# IFT56 (Intraflagellar transport protein 56) in Homo sapiens

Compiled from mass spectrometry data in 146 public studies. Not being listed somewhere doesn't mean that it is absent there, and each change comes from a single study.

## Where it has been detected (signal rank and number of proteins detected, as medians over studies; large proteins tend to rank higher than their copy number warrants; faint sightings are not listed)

nasal epithelium ALI culture | rank 930 of 4300 (1 study)
nasal epithelium ALI culture (Homo sapiens with Severe acute respiratory syndrome coronavirus 2) | rank 1000 of 4300 (1 study)
iPSC-derived midbrain progenitor cells | rank 1800 of 6700 (1 study)
sperm | rank 1800 of 5000 (4 studies, 1500 to 2200)
differentiated neural progenitor cells | rank 2500 of 5900 (1 study)
honeycomb cyst airway | rank 1900 of 3500 (1 study)
small airway | rank 1700 of 2600 (1 study)
testis | rank 2600 of 5700 (1 study)
placenta barrier model | rank 2900 of 7000 (1 study)
A375 cells | rank 3400 of 7900 (2 studies, 2600 to 4100)
HCT116 cells | rank 3500 of 7800 (7 studies, 3200 to 5400)
glioma stem cells | rank 3700 of 8500 (2 studies, 3400 to 3900)
articular chondrocytes | rank 3400 of 7200 (1 study)
iPSC-derived neuronal cells | rank 3600 of 7600 (1 study)
iPSC-derived astrocytes | rank 3000 of 5200 (1 study)
ovarian clear cell carcinoma cells | rank 3300 of 6100 (1 study)
fibroblasts | rank 3700 of 7600 (1 study)
prostate cancer cells | rank 4000 of 8400 (2 studies, 1700 to 6300)
HEK293T cells | rank 3900 of 7700 (10 studies, middle half 3300 to 4100)
A549 cells | rank 4100 of 8600 (4 studies, 2100 to 5900)
CD4+ CAR-T cells | rank 3200 of 5100 (1 study)
iPSC-derived neural cells | rank 4100 of 8300 (1 study)
LNCaP cells | rank 4000 of 7600 (2 studies, 2700 to 5300)
HCT-15 cells | rank 3400 of 5400 (1 study)
MIA PaCa-2 cells | rank 3900 of 7000 (3 studies, 3300 to 5900)
Ishikawa cells | rank 4000 of 6800 (1 study)
TIG-3 cells | rank 3900 of 6700 (1 study)
SH-SY5Y cells | rank 4700 of 9400 (5 studies, 4300 to 6000)
LNCaP AI cells | rank 4000 of 6700 (1 study)
kidney tubular epithelial cells | rank 4800 of 9200 (1 study)
HEK293 cells | rank 4400 of 7700 (13 studies, middle half 3500 to 5000)
PSN1 cells | rank 4700 of 8900 (1 study)
OVCAR-8 cells | rank 4100 of 6600 (1 study)
Jurkat cells | rank 4000 of 6200 (1 study)
lentoid bodies | rank 4800 of 8700 (1 study)
cultured breast cell line | rank 4300 of 6900 (1 study)
embryoid bodies | rank 5000 of 9500 (1 study)
U2OS cells | rank 4200 of 6700 (5 studies, 3500 to 6700)
SW620 cells | rank 4600 of 7900 (1 study)
retinal pigment epithelium | rank 4400 of 7100 (1 study)
colorectal cancer organoids | rank 4200 of 6200 (1 study)
cerebral organoids | rank 4600 of 7300 (2 studies)
GAMG cells | rank 4400 of 6600 (1 study)
SW480 cells | rank 5000 of 8200 (2 studies, 4700 to 5200)
cervical squamous cell carcinoma cells | rank 4400 of 6300 (1 study)
GSC456 glioblastoma stem cells | rank 4600 of 7000 (1 study)
T-REx-293 cells | rank 5300 of 8900 (1 study)
HAP1 cells | rank 4800 of 7200 (5 studies, 2800 to 5800)
iPSC-derived astrocytes (Homo sapiens with JC polyomavirus) | rank 4900 of 7600 (1 study)
induced pluripotent stem cells | rank 5000 of 8000 (7 studies, 3800 to 5800)
HaCaT cells (Homo sapiens with Human alphaherpesvirus 1) | rank 4600 of 6600 (1 study)
HMC3 cells | rank 5100 of 8200 (1 study)
PC-3 cells | rank 5400 of 9000 (1 study)
Calu-3 cells (Homo sapiens with Severe acute respiratory syndrome coronavirus 2) | rank 5000 of 7400 (1 study)
SUM159PT cells | rank 4900 of 7200 (1 study)
BT-549 cells | rank 5000 of 7500 (1 study)
embryonic stem cells | rank 5600 of 9300 (2 studies, 5200 to 6000)
NCI-H660 cells | rank 5700 of 9500 (1 study)
MDA-MB-231 cells | rank 5700 of 9300 (3 studies, 4800 to 6000)
HT-29 cells | rank 5800 of 9400 (2 studies, 5600 to 5900)
MCF7 cells | rank 5100 of 7300 (5 studies, 3600 to 5500)
pancreatic tumor | rank 5200 of 7600 (1 study)
Flp-In 293 cells | rank 5200 of 7700 (1 study)
MEL202 R625G-DEG cells | rank 5400 of 7900 (1 study)
HMy2.C1R cells | rank 5300 of 7700 (1 study)
HaCaT cells | rank 5500 of 8100 (2 studies, 4400 to 6600)
iPSC-derived dopaminergic neurons | rank 5800 of 8800 (1 study)
HEK293 Flp-In cells | rank 5700 of 8400 (1 study)
A431 cells | rank 5500 of 7900 (1 study)
Flp-In T-REx 293 cells | rank 5700 of 8300 (1 study)
Mast97 cells | rank 5900 of 8700 (1 study)
MDA-MB-468 cells | rank 6500 of 11000 (1 study)
trophectoderm-like cells | rank 5900 of 8600 (1 study)
1321N1 cells | rank 6700 of 11000 (1 study)
Huh7 cells | rank 6800 of 11000 (1 study)
foreskin fibroblasts | rank 6200 of 9000 (1 study)
iPSC-derived cardiomyocytes | rank 7000 of 11000 (1 study)
D283 Med cells | rank 6600 of 9600 (1 study)
LS180 cells | rank 7100 of 11000 (1 study)
SK-MEL-28 cells | rank 7400 of 11000 (1 study)

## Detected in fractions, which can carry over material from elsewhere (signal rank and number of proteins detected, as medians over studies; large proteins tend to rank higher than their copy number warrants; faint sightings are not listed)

ARPE-19 cells, extracellular vesicles | rank 340 of 1700 (1 study)

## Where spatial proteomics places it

nucleus (UniProt gives cell projection and cilium) | U2OS cells, CFBE41o- cells
nucleus/chromatin (UniProt gives cell projection and cilium) | U2OS cells

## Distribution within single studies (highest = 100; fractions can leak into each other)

MOLT-3 cells 100, MOLT-14 cells 99, MOLT-4 cells 97, PF-382 cells 80, down to TALL-104 cells 23
HEK293T cells 100, HCT116 cells 56, U2OS cells 39, RPE1 cells 38

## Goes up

human A1847 ovarian cancer cells; dBET6-resistant vs parental: 1.6× (n=4)
human A1847 ovarian cancer cells; thalidomide-degrader-resistant vs parental: 1.8× (n=4)
human cerebral organoids derived from stem cells; day 43 vs day 0 of differentiation: 1.6× (n=4)
cultured human cells; FBL knockdown vs scrambled control, 96 h: 1.5× (n=3)
human HEK293T cells; miR-34a vs negative control siRNA: 1.3× (n=5)
human HEK293T cells; abasic-modified miR-34a vs negative control siRNA: 1.3× (n=5)
human hiPSC-derived Ngn2-induced neurons vs human hiPSCs; Ngn2-induced neurons (18 days) vs hiPSCs: 2× (n=2)
H9 human embryonic stem cells differentiating into induced neurons by NGN2 induction; day 4 vs day 0 of neuronal differentiation: 1.5× (n=2)
H9 human embryonic stem cells differentiating into induced neurons by NGN2 induction; day 6 vs day 0 of neuronal differentiation: 1.8× (n=2)
H9 human embryonic stem cells differentiating into induced neurons by NGN2 induction; day 12 vs day 0 of neuronal differentiation: 1.6× (n=2)
human K029A melanoma cells; chronic BRAF-inhibitor resistant vs parental, both DMSO-treated: 1.8× (n=3)
human ReNcell neural stem cells differentiated into neurons; day 8 vs day 0 of neuronal induction, 2D culture: 1.3× (n=2)
human ReNcell neural stem cells differentiated into neurons; day 18 vs day 0 of neuronal induction, 3D culture: 1.4× (n=2)
sputum of people with cystic fibrosis; ELX/TEZ/IVA treatment vs baseline before treatment: 2.5× (n=23)

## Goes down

adrenal gland tissue from children; adrenocortical tumour vs normal adrenal tissue: 1.5× (n=32)
laser-microdissected epithelial cells from human fallopian tube lesions and high-grade serous carcinoma; STIL vs FOXJ1-negative epithelium: 1.5× (n=8)
laser-microdissected epithelial cells from human fallopian tube lesions and high-grade serous carcinoma; p53 signature vs FOXJ1-negative epithelium: 1.9× (n=5)
laser-microdissected epithelial cells from human fallopian tube lesions and high-grade serous carcinoma; invasive carcinoma vs FOXJ1-negative epithelium: 2.3× (n=6)
human HCT-116 colon cancer cells; CB039 (24 h) vs DMSO: 1.7× (n=4)
human HEK293 cells; MFN2-FLAG re-expression vs MFN2 knockout: 1.6× (n=5)
human HEK293T cells; cPDS vs untreated: 1.6× (n=5)
human HT29 colorectal cancer cells; PHD2 and GSTP1 double knockout vs control: 1.6× (n=3)
human LNCaP cells grown in charcoal-stripped serum medium; 10 nM R1881 vs ethanol vehicle: 2× (n=3)
human MCF7 breast cancer cells; tamoxifen-resistant (TAMR) vs parental, both serum-starved and unstimulated: 2× (n=3)
human MDA-MB-231 triple-negative breast cancer cells; radioresistant vs parental (radiosensitive): quantified only in parental (n=3)
human PANC-1 pancreatic cancer cells; RMC-7977 (168 h) vs DMSO: 2.1× (n=3)
human pancreatic ductal adenocarcinoma cells; JWJ-01-306 (5 days) vs DMSO: 1.6× (n=3)
human PaTu-8902 pancreatic cancer cells; 5 uM brequinar (7 days) vs DMSO: 1.5× (n=3)
human SW1222 colorectal cancer cells; acidic pH 6.4 vs pH 7.4, both in hypoxia: 1.9× (n=3)
human WI-38 fibroblast cells; aging vs control: 2×

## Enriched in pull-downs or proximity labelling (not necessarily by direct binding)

anti-FLAG pull-downs from human 293FT cells; FLAG-SPSB1 pull-down vs empty vector pull-down: quantified only in SPSB1 bait (n=4)
anti-FLAG pull-downs from human Flp-In T-REx HEK293 cells inducibly expressing V5-FLAG-tagged GCase or empty vector; wild-type GCase pull-down vs empty vector control: 3.5× (n=2)
anti-FLAG pull-downs from human Flp-In T-REx HEK293 cells inducibly expressing V5-FLAG-tagged GCase or empty vector; L444P GCase pull-down vs empty vector control: 3.8× (n=2)
immunoprecipitates from human HEK293 cells expressing mouse FAME; FAME immunoprecipitation vs negative control immunoprecipitation: quantified only in FAME IP (n=6)
anti-FLAG pull-downs from human HEK293T cells; FLAG-TTC30A pull-down vs untagged Cas9 control pull-down: 280× (n=6)
anti-FLAG pull-downs from human HEK293T cells; FLAG-TTC30B pull-down vs untagged Cas9 control pull-down: 79× (n=6)
anti-FLAG pull-downs from human HEK293T cells, serum starved for 16 h; FLAG-TTC30A pull-down vs untagged control: 370× (n=6)
anti-FLAG pull-downs from human HEK293T cells, serum starved for 16 h; FLAG-TTC30B pull-down vs untagged control: 100× (n=6)
Strep/FLAG-tag pull-downs from human HEK293T cells; LCA5 pull-down vs RAF1 control pull-down, in Cas9 control cells: 110× (n=4)
Strep/FLAG-tag pull-downs from human HEK293T cells; IFT88 pull-down vs RAF1 control pull-down, in Cas9 control cells: 25× (n=4); this study has 3 more such comparisons
Strep-Tactin pull-downs from human HEK293T cells transiently transfected with Strep/FLAG-tagged bait; TTC30A wild type pull-down vs RAF1 control pull-down: 150× (n=6)
Strep-Tactin pull-downs from human HEK293T cells transiently transfected with Strep/FLAG-tagged bait; TTC30B wild type pull-down vs RAF1 control pull-down: 62× (n=6)
Strep-Tactin pull-downs from human HEK293T cells; TTC30A wild type pull-down vs control-transfected cells: quantified only in TTC30A wt (n=6)
Strep-Tactin pull-downs from human HEK293T cells; TTC30B wild type pull-down vs control-transfected cells: quantified only in TTC30B wt (n=6)
anti-V5 pull-downs from human OVCAR5 ovarian cancer cells; V5-CT45 pull-down vs V5 alone: quantified only in OVCAR5 V5-CT45 (n=3)

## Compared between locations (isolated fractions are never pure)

laser-microdissected epithelial cells from human fallopian tube lesions and high-grade serous carcinoma; FOXJ1-positive vs FOXJ1-negative epithelium: 2.8× higher (n=25)
human HEK293T cells expressing cleavable epitope-tagged SEC61b; microsomes vs cell lysate: 1.4× higher (n=3)